== FBXO45 – F-box/SPRY domain-containing protein 1, Homo sapiens ==

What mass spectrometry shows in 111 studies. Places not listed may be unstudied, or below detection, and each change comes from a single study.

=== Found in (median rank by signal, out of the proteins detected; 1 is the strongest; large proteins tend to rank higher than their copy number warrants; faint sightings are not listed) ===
• skeletal muscle: rank 2400 of 5100 (1 study)
• iPSC-derived dopaminergic neurons: rank 3100 of 8800 (1 study)
• PANC-1 cells: rank 3100 of 8200 (2 studies, 2700 to 3500)
• medulloblastoma: rank 3400 of 8200 (1 study)
• liver: rank 2700 of 5400 (2 studies, 1300 to 4100)
• medulloblastoma tumor: rank 3400 of 8300 (1 study)
• skin organoid epidermis: rank 3200 of 7100 (1 study)
• HT-1080 cells: rank 3700 of 8900 (1 study)
• blood neutrophils: rank 2500 of 3900 (2 studies, 1600 to 3500)
• pancreatic islets: rank 3500 of 6900 (1 study)
• induced neurons: rank 4200 of 8700 (2 studies, 4000 to 4500)
• skin: rank 3000 of 4300 (2 studies, 2400 to 3600)
• iPSC-derived neurons: rank 4000 of 7600 (2 studies, 3900 to 4100)
• BLM cells: rank 4100 of 7700 (1 study)
• hESC-derived organoids: rank 4000 of 7200 (1 study)
• A431 cells: rank 4200 of 7900 (1 study)
• LNCaP cells: rank 4500 of 8800 (1 study)
• PC-3 cells: rank 4200 of 7700 (2 studies, 3400 to 4900)
• K562 cells: rank 4100 of 7400 (6 studies, 960 to 5500)
• SUM159PT cells: rank 3800 of 6400 (1 study)
• SW620 cells: rank 4000 of 6800 (1 study)
• PSN1 cells: rank 4600 of 8900 (1 study)
• SK-MEL-147 cells: rank 4300 of 8000 (1 study)
• NCI-H660 cells: rank 4700 of 9500 (1 study)
• LPS141 cells: rank 4500 of 8200 (1 study)
• SW480 cells: rank 4500 of 8500 (3 studies, 4000 to 5900)
• SW1463 cells: rank 4600 of 8600 (1 study)
• MM.1S cells: rank 4200 of 6800 (3 studies, 3800 to 5400)
• K029A cells: rank 4000 of 6300 (1 study)
• lymphoma cell lines: rank 4800 of 9100 (1 study)
• melanoma: rank 4400 of 7400 (2 studies, 4000 to 4800)
• HL-60 cells: rank 3800 of 5600 (2 studies, 3600 to 4000)
• U937 cells: rank 4200 of 6800 (2 studies, 4200 to 4300)
• cervical squamous cell carcinoma cells: rank 4100 of 6300 (1 study)
• telencephalic organoids: rank 4000 of 5900 (1 study)
• TEX cells: rank 4400 of 6800 (1 study)
• OCI-Ly1 cells: rank 4800 of 7900 (1 study)
• SaOS-2 cells: rank 4500 of 7000 (1 study)
• Merkel cell carcinoma xenograft tumor (Homo sapiens with Mus musculus): rank 5600 of 11000 (1 study)
• MCF10A cells: rank 4900 of 8300 (2 studies, 4400 to 5400)
• U1 cells (Homo sapiens with Human immunodeficiency virus 1): rank 4300 of 6400 (1 study)
• KM12SM cells: rank 4400 of 6700 (1 study)
• NCI-H1975 cells: rank 4800 of 7900 (1 study)
• Jurkat cells: rank 4800 of 7600 (4 studies, 3600 to 5500)
• KM12C cells: rank 4500 of 6800 (1 study)
• HEK293T cells: rank 4700 of 7400 (4 studies, 4300 to 6800)
• AML cells: rank 4500 of 6600 (1 study)
• SK-MEL-2 cells: rank 5000 of 8000 (1 study)
• BE(2)-C cells: rank 4900 of 7400 (1 study)
• mobilized peripheral blood CD34+ cells: rank 5100 of 8300 (1 study)
• organotypic epidermis: rank 4600 of 6700 (1 study)
• MV4-11 cells: rank 5200 of 8400 (2 studies, 4700 to 5700)
• SH-SY5Y cells: rank 5600 of 9400 (4 studies, 5000 to 6000)
• SEM cells: rank 5200 of 8100 (1 study)
• MEG-01 cells: rank 4900 of 7300 (2 studies, 4900 to 5000)
• Huh7 cells: rank 5400 of 8600 (2 studies, 3300 to 7400)
• SK-N-BE(2) cells: rank 5000 of 7600 (1 study)
• leukemic stem/progenitor cells: rank 5200 of 7800 (1 study)
• NCI-H2030 cells: rank 5200 of 7900 (1 study)
• head and neck squamous cell carcinoma tumor: rank 5600 of 9200 (1 study)
• LP-1 cells: rank 5300 of 8100 (1 study)
• foreskin fibroblasts: rank 5000 of 7200 (1 study)
• IMR-90 cells: rank 5100 of 7500 (1 study)
• HMy2.C1R cells: rank 5300 of 7700 (1 study)
• A549 cells: rank 5300 of 7900 (1 study)
• T-ALL cells: rank 5200 of 7500 (1 study)
• MDA-MB-231 cells: rank 5900 of 9400 (3 studies, 4800 to 6400)
• prostate cancer cells: rank 5900 of 9600 (1 study)
• HEK293 cells: rank 5500 of 8200 (5 studies, 3200 to 7000)
• MIA PaCa-2 cells: rank 5700 of 8600 (1 study)
• trophectoderm-like cells: rank 5700 of 8600 (1 study)
• NALM-6 cells: rank 5500 of 8100 (1 study)
• MCF7 cells: rank 5700 of 8600 (3 studies, 4500 to 5900)
• HT-29 cells: rank 6200 of 9400 (2 studies, 6100 to 6400)
• T-REx-293 cells: rank 6100 of 8900 (1 study)
• HCT116 cells: rank 6100 of 8800 (2 studies, 6000 to 6200)
• A375 cells: rank 6300 of 9000 (1 study)
• DLD-1 cells: rank 6400 of 9300 (2 studies, 6100 to 6700)
• induced pluripotent stem cells: rank 6600 of 9600 (1 study)
• MDA-MB-468 cells: rank 7200 of 11000 (1 study)
• SK-MEL-28 cells: rank 7300 of 11000 (1 study)

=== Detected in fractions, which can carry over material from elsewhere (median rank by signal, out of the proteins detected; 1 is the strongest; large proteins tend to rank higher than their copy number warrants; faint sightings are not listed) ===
• IMR-90 cells, insoluble fraction: rank 1900 of 7300 (1 study)

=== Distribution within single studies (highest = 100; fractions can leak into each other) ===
• SK-BR-3 cells 100, HCC1937 cells 96, HCC70 cells 76, HCC1569 cells 72, down to MCF7 cells 57
• T47D cells 100, MDA-MB-157 cells 68, SUM149PT cells 67, MCF7 cells 66, down to BT-20 cells 54
• Jurkat cells 100, BLM cells 80, A431 cells 78, LPS141 cells 71, down to NCI-H2030 cells 42
• fractions of HEK293T cells: microsomes 100, SEC61b-positive ER membrane vesicles 43, whole 27

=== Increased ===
• Ngn2-induced neurons (18 days) vs hiPSCs [human hiPSC-derived Ngn2-induced neurons vs human hiPSCs]: 4.5x (n=2)
• ATG12 knockout vs wild type [day-12 induced neurons derived from human H9 embryonic stem cells]: 1.3x (n=3)
• day 3 of neuronal differentiation vs undifferentiated iPSCs [human KOLF2.1J iPSCs differentiated into neurons in culture]: 1.5x (n=5)
• day 7 of neuronal differentiation vs undifferentiated iPSCs [human KOLF2.1J iPSCs differentiated into neurons in culture]: 2.6x (n=5)
• day 10 of neuronal differentiation vs undifferentiated iPSCs [human KOLF2.1J iPSCs differentiated into neurons in culture]: 2.7x (n=5)
• day 21 of neuronal differentiation vs undifferentiated iPSCs [human KOLF2.1J iPSCs differentiated into neurons in culture]: 1.6x (n=5)
• imatinib-resistant ImR vs parental K562, both drug-free [human K562 chronic myeloid leukemia cells and their imatinib-resistant derivative ImR]: 1.4x (n=4)
• 100 nM CG-428 (2 h) vs DMSO [human KM-12 colorectal cancer cells]: 1.7x (n=3)
• WEHI-092 (10 µM, 24 h) vs DMSO [human MDA-MB-231 breast cancer cells]: 1.9x (n=4)
• FT671 vs DMSO, undifferentiated [human SH-SY5Y neuroblastoma cells]: quantified only in Undiff FT671 (n=3)
• MVA infection (12 h) vs mock-infected (12 h) [PMA-differentiated human THP-1 macrophages]: 1.3x (n=2)

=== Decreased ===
• auxin-induced UPF1 depletion (18 h) vs DMSO [human HCT116 cells with auxin-inducible degron-tagged UPF1]: 1.8x (n=5)
• hypoxia (1% O2, 1 week) vs normoxia (21% O2) [human HEK293 wild-type cells]: 1.8x (n=3)
• 0.2 mM CoCl2 (24 h) vs untreated [human HEK293T cells]: 1.6x (n=3)
• chronic BRAF-inhibitor resistant vs parental, both DMSO-treated [human K029A melanoma cells]: 1.4x (n=3)
• CDS2 knockout vs control sgRNA [human K562 leukemia cells]: 2.6x (n=4)
• temozolomide for 6 days vs untreated [human U251 glioblastoma cells under continuous temozolomide treatment]: 1.6x (n=5)
• H2O2 (20 min) vs untreated [chromatin fraction of human U2OS cells]: 2.2x (n=4)
• H2O2 (60 min) vs untreated [chromatin fraction of human U2OS cells]: 2x (n=4)

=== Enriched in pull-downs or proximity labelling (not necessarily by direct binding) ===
• 3xFLAG-AMBRA1 pull-down vs 3xFLAG alone, both with pevonedistat [anti-FLAG pull-downs from human BT-12 atypical teratoid rhabdoid tumor cells]: 3.2x (n=5)
• 3xFLAG-AMBRA1 pull-down vs 3xFLAG alone, both with pevonedistat [anti-FLAG pull-downs from human CHLA-06 atypical teratoid rhabdoid tumor cells]: 2.3x (n=5)
• FAME immunoprecipitation vs negative control immunoprecipitation [immunoprecipitates from human HEK293 cells expressing mouse FAME]: quantified only in FAME IP (n=6)
• AMP-Rlig1 pull-down vs bead control, unstressed cells [pull-downs with recombinant AMP-Rlig1 from lysates of human HEK293 Rlig1-knockout cells vs pull-downs with beads alone from lysates of human HEK293 Rlig1-knockout cells]: quantified only in AMP-Rlig1 (n=3)
• K57A-Rlig1 pull-down vs bead control, unstressed cells [pull-downs with recombinant K57A-Rlig1 from lysates of human HEK293 Rlig1-knockout cells vs pull-downs with beads alone from lysates of human HEK293 Rlig1-knockout cells]: quantified only in K57A-Rlig1 (n=3)
• AMP-Rlig1 pull-down vs bead control, menadione-treated cells [pull-downs with recombinant AMP-Rlig1 from lysates of human HEK293 Rlig1-knockout cells vs pull-downs with beads alone from lysates of human HEK293 Rlig1-knockout cells]: quantified only in AMP-Rlig1 (n=3)
• K57A-Rlig1 pull-down vs bead control, menadione-treated cells [pull-downs with recombinant K57A-Rlig1 from lysates of human HEK293 Rlig1-knockout cells vs pull-downs with beads alone from lysates of human HEK293 Rlig1-knockout cells]: quantified only in K57A-Rlig1 (n=3)
• Strep-tagged ubiquitin pull-down vs empty beads [Strep-Tactin pull-downs from human HEK293T whole cell extract]: quantified only in Ub wild type (n=3)
• lysosomal APEX2 (LAMP1) vs cytosolic APEX2 (NES) [streptavidin pull-downs of APEX2-biotinylated proteins from human HEK293T cells]: 5.1x (n=3)
• MCP-MLLx3-HSF1 pull-down vs unfused MCP pull-down [anti-FLAG pull-downs from human HEK293T cells expressing dCas9 and a CXCR4-targeting gRNA]: quantified only in MLLx3-HSF1 (n=4)
• VPS72 antibody IP vs GFP antibody IP [native mononucleosome chromatin immunoprecipitates from human HEK293T cells]: 5.9x (n=2)
• TurboID-TRIM52 pull-down vs TurboID-EGFP pull-down, both untreated [streptavidin pull-downs of biotinylated proteins from human RKO cells expressing TurboID-TRIM52 vs streptavidin pull-downs of biotinylated proteins from human RKO cells expressing TurboID-EGFP]: quantified only in TRIM52 untreated (n=3)
• TurboID-TRIM52 pull-down vs TurboID-EGFP pull-down, both with epoxomicin [streptavidin pull-downs of biotinylated proteins from human RKO cells expressing TurboID-TRIM52 vs streptavidin pull-downs of biotinylated proteins from human RKO cells expressing TurboID-EGFP]: quantified only in TRIM52 epoxomicin (n=3)

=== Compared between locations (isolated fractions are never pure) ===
• microsomes vs cell lysate [human HEK293T cells expressing cleavable epitope-tagged SEC61b]: 3.6x higher (n=3)
• islets vs exocrine tissue, non-pregnant [Homo sapiens]: 1.7x higher (n=6)